Mus musculus Igkv3-2 Immunoglobulin kappa variable 3-2

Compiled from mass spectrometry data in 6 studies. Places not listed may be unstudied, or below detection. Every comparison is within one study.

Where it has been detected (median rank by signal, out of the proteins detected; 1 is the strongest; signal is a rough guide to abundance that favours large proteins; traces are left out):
- cerebrospinal fluid — rank 1200 of 2800 (1 study)
- rectus femoris muscle — rank 1400 of 2700 (1 study)
- skeletal muscle — rank 2500 of 4600 (1 study)
- intestine — rank 3700 of 8000 (1 study)
- stomach — rank 4500 of 7700 (1 study)
- liver — rank 4800 of 7300 (3 studies, 3600 to 5000)

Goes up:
- blood plasma of C57BL/6 (Black) mice; 12 days after Trypanosoma brucei brucei infection vs before infection, in control Black mice: 8.9× (n=3)
- blood plasma of haptoglobin-knockout mice; 12 days after Trypanosoma brucei brucei infection vs before infection, in haptoglobin-knockout mice: 6.5× (n=3)